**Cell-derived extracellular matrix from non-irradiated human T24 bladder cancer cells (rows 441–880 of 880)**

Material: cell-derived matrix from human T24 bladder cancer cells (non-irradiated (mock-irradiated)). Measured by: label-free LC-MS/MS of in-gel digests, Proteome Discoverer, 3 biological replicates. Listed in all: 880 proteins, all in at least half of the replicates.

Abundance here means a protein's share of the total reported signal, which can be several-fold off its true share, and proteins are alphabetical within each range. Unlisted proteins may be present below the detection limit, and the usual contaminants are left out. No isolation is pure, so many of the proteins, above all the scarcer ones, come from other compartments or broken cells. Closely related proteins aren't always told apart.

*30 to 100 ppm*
ABCE1 [P61221]
ABI3BP [Q7Z7G0]
ACADVL [P49748]
ACOT9 [Q9Y305]
ACTN4 [O43707]
AKR1A1 [P14550]
AKR1C1 [Q04828]
ALDH18A1 [P54886]
ALDH3A2 [P51648]
AP2A1 [O95782]
AP2B1 [P63010]
ARF6 [P62330]
ARHGEF17 [Q96PE2]
ARPC5 [O15511]
ASPH [Q12797]
ASS1 [P00966]
ATP2A2 [P16615]
ATP5F1C [P36542]
ATP5PB [P24539]
ATP6V0A1 [Q93050]
ATP6V0C [P27449]
BCAP31 [P51572]
BSG [P35613]
CACNA2D1 [P54289]
CANX [P27824]
CAPN1 [P07384]
CAPN5 [O15484]
CAPZA2 [P47755]
CAT [P04040]
CBR1 [P16152]
CCNYL1 [Q8N7R7]
CCT6A [P40227]
CDC42BPA [Q5VT25]
CDC5L [Q99459]
CFAP20 [Q9Y6A4]
CHST14 [Q8NCH0]
CIRBP [Q14011]
CLDN1 [O95832]
CLIC1 [O00299]
COL1A1 [P02452]
COL7A1 [Q02388]
COTL1 [Q14019]
CPZ [Q66K79]
CSE1L [P55060]
CTNNA1 [P35221]
CTNND1 [O60716]
CTSD [P07339]
CXCL10 [P02778]
CYFIP1 [Q7L576]
DAD1 [P61803]
DCAF13 [Q9NV06]
DCXR [Q7Z4W1]
DDX27 [Q96GQ7]
DDX3X [O00571]
DEFA1 [P59665]
DEK [P35659]
DHCR7 [Q9UBM7]
DHX15 [O43143]
DLAT [P10515]
DNAJC11 [Q9NVH1]
DPP4 [P27487]
DSTN [P60981]
EBI3 [Q14213]
EIF3A [Q14152]
EIF4A3 [P38919]
EMD [P50402]
EPB41L2 [O43491]
ERMP1 [Q7Z2K6]
ETF1 [P62495]
F10 [P00742]
FAF2 [Q96CS3]
FAM120A [Q9NZB2]
FARSA [Q9Y285]
FBL [P22087]
FHL1 [Q13642]
FSCN1 [Q16658]
FXR1 [P51114]
GARS1 [P41250]
GLUD1 [P00367]
GNA11 [P29992]
GPRC5A [Q8NFJ5]
GREM2 [Q9H772]
GRHPR [Q9UBQ7]
H1-0 [P07305]
H1-10 [Q92522]
H2BC21 [Q16778]
HABP2 [Q14520]
HELZ2 [Q9BYK8]
HLA-A [P04439]
HNRNPA2B1 [P22626]
HNRNPH1 [P31943]
HNRNPK [P61978]
HNRNPL [P14866]
HNRNPR [O43390]
HNRNPUL2 [Q1KMD3]
HSD17B12 [Q53GQ0]
IFIT1 [P09914]
IFIT3 [O14879]
IFITM1 [P13164]
IGFBP7 [Q16270]
IQCD [Q96DY2]
ITGA2 [P17301]
ITGB1 [P05556]
ITPRID2 [P28290]
KCNAB2 [Q13303]
KIDINS220 [Q9ULH0]
KIF5B [P33176]
LAMA3 [Q16787]
LARS1 [Q9P2J5]
LBR [Q14739]
LDHB [P07195]
LGALS1 [P09382]
LGALS3BP [Q08380]
LGALS8 [O00214]
LMNB2 [Q03252]
LRPPRC [P42704]
LRRC59 [Q96AG4]
LYN [P07948]
MACF1 [Q9UPN3]
MAGED2 [Q9UNF1]
MAP4 [P27816]
MARCKS [P29966]
MARS1 [P56192]
MATN2 [O00339]
MBOAT7 [Q96N66]
MGP [P08493]
MRPL16 [Q9NX20]
MRPL34 [Q9BQ48]
MT-CO2 [P00403]
MYO5A [Q9Y4I1]
NCKAP1 [Q9Y2A7]
NDUFS1 [P28331]
NGF [P01138]
NNT [Q13423]
NRAS [P01111]
P4HB [P07237]
PABPN1 [Q86U42]
PARP1 [P09874]
PCBP1 [Q15365]
PDE8A [O60658]
PGM1 [P36871]
PHGDH [O43175]
PLAUR [Q03405]
PLCD3 [Q8N3E9]
PLD1 [Q13393]
POLDIP3 [Q9BY77]
PPP1R12A [O14974]
PRPF19 [Q9UMS4]
PRPSAP1 [Q14558]
PSMC2 [P35998]
PSMD2 [Q13200]
PSMD3 [O43242]
PTBP1 [P26599]
PTP4A2 [Q12974]
RAB13 [P51153]
RAB14 [P61106]
RAB5C [P51148]
RAB8B [Q92930]
RALA [P11233]
RALB [P11234]
RARS1 [P54136]
RBIS [Q8N0T1]
RBM14 [Q96PK6]
RBM39 [Q14498]
RBMX [P38159]
RCC1 [P18754]
RIPOR3 [Q96MK2]
RNH1 [P13489]
RPL21 [P46778]
RPL36 [Q9Y3U8]
RPN2 [P04844]
RPS24 [P62847]
RSPRY1 [Q96DX4]
RTCB [Q9Y3I0]
RTN4 [Q9NQC3]
RUVBL1 [Q9Y265]
RUVBL2 [Q9Y230]
S100A11 [P31949]
SBDS [Q9Y3A5]
SCRIB [Q14160]
SDC3 [O75056]
SEC61B [P60468]
SEMA3B [Q13214]
SEPTIN11 [Q9NVA2]
SIPA1L1 [O43166]
SLC12A2 [P55011]
SLC16A1 [P53985]
SLC1A5 [Q15758]
SLC25A11 [Q02978]
SLC25A13 [Q9UJS0]
SLC25A24 [Q6NUK1]
SLC3A2 [P08195]
SLIT2 [O94813]
SLPI [P03973]
SNRPB2 [P08579]
SNW1 [Q13573]
SQSTM1 [Q13501]
SRP68 [Q9UHB9]
SRSF3 [P84103]
TACSTD2 [P09758]
TCIRG1 [Q13488]
TFAM [Q00059]
THOC2 [Q8NI27]
THOC5 [Q13769]
TINAGL1 [Q9GZM7]
TKT [P29401]
TM9SF3 [Q9HD45]
TMEM214 [Q6NUQ4]
TNFRSF11B [O00300]
TNFRSF6B [O95407]
TOP1 [P11387]
TP53RK [Q96S44]
TPI1 [P60174]
TPM4 [P67936]
TRA2B [P62995]
TRIM25 [Q14258]
TUBA4A [P68366]
UQCRC1 [P31930]
VCL [P18206]
VDAC3 [Q9Y277]
WDR1 [O75083]
WSCD1 [Q658N2]
XRCC6 [P12956]
YWHAE [P62258]
ZDHHC5 [Q9C0B5]

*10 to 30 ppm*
ADH5 [P11766]
AFG3L2 [Q9Y4W6]
ALDH9A1 [P49189]
AP3B1 [O00203]
APMAP [Q9HDC9]
ARF5 [P84085]
ARHGEF2 [Q92974]
ATP6AP1 [Q15904]
ATP6V0D1 [P61421]
ATP6V1A [P38606]
ATP6V1B2 [P21281]
BDNF [P23560]
BUB3 [O43684]
C11orf98 [E9PRG8]
CAPNS1 [P04632]
CAVIN2 [O95810]
CFI [P05156]
CHMP5 [Q9NZZ3]
CKAP5 [Q14008]
CLDND1 [Q9NY35]
COL5A2 [P05997]
CORO1A [P31146]
CORO1C [Q9ULV4]
COX4I1 [P13073]
CPN1 [P15169]
CPSF1 [Q10570]
CPSF6 [Q16630]
CRIP2 [P52943]
CS [O75390]
CSRP1 [P21291]
DBN1 [Q16643]
DDX21 [Q9NR30]
DDX39A [O00148]
DDX6 [P26196]
DHX30 [Q7L2E3]
DKC1 [O60832]
DNAJC8 [O75937]
DNASE1L1 [P49184]
DNM2 [P50570]
DRG2 [P55039]
EEF1A2 [Q05639]
EEF1D [P29692]
EFEMP1 [Q12805]
EFR3A [Q14156]
EIF1AX [P47813]
EIF3CL [B5ME19]
EIF3E [P60228]
EIF3L [Q9Y262]
EMG1 [Q92979]
EWSR1 [Q01844]
FLII [Q13045]
GCN1 [Q92616]
GDF7 [Q7Z4P5]
GNB4 [Q9HAV0]
GPC1 [P35052]
GTF2F1 [P35269]
H3-7 [Q5TEC6]
HHIPL2 [Q6UWX4]
HM13 [Q8TCT9]
HMGB2 [P26583]
HP1BP3 [Q5SSJ5]
ILF3 [Q12906]
KCTD12 [Q96CX2]
L1CAM [P32004]
LGALS9 [O00182]
LSR [Q86X29]
LUC7L2 [Q9Y383]
LUZP1 [Q86V48]
LYZ [P61626]
MACROH2A1 [O75367]
MAPK1 [P28482]
MARK2 [Q7KZI7]
MORF4L2 [Q15014]
MRPS11 [P82912]
MRPS2 [Q9Y399]
MRPS21 [P82921]
MTHFD1 [P11586]
MYBBP1A [Q9BQG0]
MYO18A [Q92614]
MYO1D [O94832]
MYO1E [Q12965]
NAT10 [Q9H0A0]
NHSL3 [Q9P206]
NME1 [P15531]
NOP16 [Q9Y3C1]
NTN1 [O95631]
NTN4 [Q9HB63]
NUMB [P49757]
NXF1 [Q9UBU9]
OLA1 [Q9NTK5]
PDIA3 [P30101]
PIGT [Q969N2]
PLOD2 [O00469]
PLSCR1 [O15162]
POF1B [Q8WVV4]
PPIB [P23284]
PPP1CA [P62136]
PRPF31 [Q8WWY3]
PRPF6 [O94906]
PRPSAP2 [O60256]
PSMC1 [P62191]
PSMD11 [O00231]
PSMD13 [Q9UNM6]
PTPN1 [P18031]
QARS1 [P47897]
RAB21 [Q9UL25]
RAB2A [P61019]
RAC2 [P15153]
RACGAP1 [Q9H0H5]
RAP2C [Q9Y3L5]
RFTN1 [Q14699]
RHOC [P08134]
RHOG [P84095]
RPS28 [P62857]
S100A14 [Q9HCY8]
SDC1 [P18827]
SEC22B [O75396]
SEC61A1 [P61619]
SF3B3 [Q15393]
SHMT1 [P34896]
SIRPB1 [Q5TFQ8]
SLK [Q9H2G2]
SNAP23 [O00161]
SNRPA [P09012]
SNU13 [P55769]
SPCS2 [Q15005]
SRC [P12931]
SRP54 [P61011]
SRP9 [P49458]
SRSF1 [Q07955]
STOML2 [Q9UJZ1]
STT3B [Q8TCJ2]
SUPT16H [Q9Y5B9]
TARS1 [P26639]
TGFB1 [P01137]
THOC1 [Q96FV9]
THOC6 [Q86W42]
TJP2 [Q9UDY2]
TMBIM1 [Q969X1]
TMCO1 [Q9UM00]
TMED10 [P49755]
TMEM50A [O95807]
TNFAIP2 [Q03169]
TPM1 [P09493]
TRIM28 [Q13263]
TUBB6 [Q9BUF5]
VCP [P55072]
YBX3 [P16989]
YWHAZ [P63104]
ZNF593 [O00488]

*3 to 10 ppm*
ACSL3 [O95573]
AP1B1 [Q10567]
AP2A2 [O94973]
ARF3 [P61204]
ATAD3B [Q5T9A4]
ATIC [P31939]
CAPN2 [P17655]
CELSR1 [Q9NYQ6]
CHMP6 [Q96FZ7]
COPB1 [P53618]
CORO1B [Q9BR76]
CUL4A [Q13619]
CXCL2 [P19875]
DDX56 [Q9NY93]
EFTUD2 [Q15029]
EGFR [P00533]
EIF3B [P55884]
EIF4G1 [Q04637]
EML3 [Q32P44]
EXOC4 [Q96A65]
FAM83H [Q6ZRV2]
FLNC [Q14315]
FUBP1 [Q96AE4]
G3BP1 [Q13283]
GFPT1 [Q06210]
GHITM [Q9H3K2]
HNRNPF [P52597]
HSPH1 [Q92598]
IFI16 [Q16666]
INHBE [P58166]
MAP4K4 [O95819]
MATR3 [P43243]
MGST3 [O14880]
MRPS15 [P82914]
MYL9 [P24844]
NAA15 [Q9BXJ9]
NEXN [Q0ZGT2]
NF1 [P21359]
NSF [P46459]
PCOLCE2 [Q9UKZ9]
PFKL [P17858]
PKP2 [Q99959]
PMPCB [O75439]
RAB5A [P20339]
RAB6A [P20340]
RANBP2 [P49792]
RDX [P35241]
RIGI [O95786]
RPS4Y1 [P22090]
RRP9 [O43818]
RSL1D1 [O76021]
SAMHD1 [Q9Y3Z3]
SEC62 [Q99442]
SLC7A5 [Q01650]
SMC4 [Q9NTJ3]
SYNCRIP [O60506]
UBR4 [Q5T4S7]
VAPA [Q9P0L0]
XPR1 [Q9UBH6]
YWHAQ [P27348]

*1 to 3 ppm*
MX1 [P20591]
NANS [Q9NR45]
PYCR3 [Q53H96]
ROCK1 [Q13464]
RRAS [P10301]